urocanate hydratase (A0A147BLE5) in Ixodes ricinus

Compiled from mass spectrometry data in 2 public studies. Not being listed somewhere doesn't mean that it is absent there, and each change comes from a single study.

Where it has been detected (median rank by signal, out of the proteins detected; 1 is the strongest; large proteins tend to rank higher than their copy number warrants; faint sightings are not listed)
  midgut  no. 420 of 820 (1 study)

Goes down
  midgut of Ixodes ricinus nymphs; two days of feeding vs unfed: quantified only in unfed (n=3)
  midgut of Ixodes ricinus nymphs; fully fed vs unfed: quantified only in unfed (n=3)
  midgut of adult female Ixodes ricinus ticks; 3 days of feeding vs unfed: quantified only in Unfed (n=3)
  midgut of adult female Ixodes ricinus ticks; 5 days of feeding vs unfed: quantified only in Unfed (n=3)